Pseudomonas putida PP_2213 (Acyl-CoA synthetase)

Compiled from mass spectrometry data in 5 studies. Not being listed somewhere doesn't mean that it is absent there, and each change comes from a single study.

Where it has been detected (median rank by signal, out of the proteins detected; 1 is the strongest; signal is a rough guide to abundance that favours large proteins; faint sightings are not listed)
cultured cells: #1100 of 2600 (5 studies, 780 to 1700)

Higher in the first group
isoprenol vs no isoprenol — Pseudomonas putida KT2440 strain HGL0496 cultured in M9 glucose medium — 17-fold (n=3)
isoprenol vs no isoprenol — Pseudomonas putida KT2440 strain HGL0500 cultured in M9 glucose medium — 17-fold (n=3)
isoprenol vs no isoprenol — Pseudomonas putida KT2440 strain HGL0638 cultured in M9 glucose medium — 5.8-fold (n=3)
isoprenol vs no isoprenol — Pseudomonas putida KT2440 strain HGL0640 cultured in M9 glucose medium — 73-fold (n=3)

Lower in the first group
L-malate added to D-alanine vs D-alanine alone — engineered Pseudomonas putida KT2440 strain grown in M9 minimal medium — 2.3-fold (n=3)
p-coumarate added to D-alanine and L-malate vs D-alanine and L-malate alone — engineered Pseudomonas putida KT2440 strain grown in M9 minimal medium — 1.8-fold (n=3)
0.5 uM PQQ vs DMSO, start-phase culture — Pseudomonas putida KT2440 cells — 2.8-fold (n=4)
50 uM PQQ vs DMSO, start-phase culture — Pseudomonas putida KT2440 cells — 2.5-fold (n=4)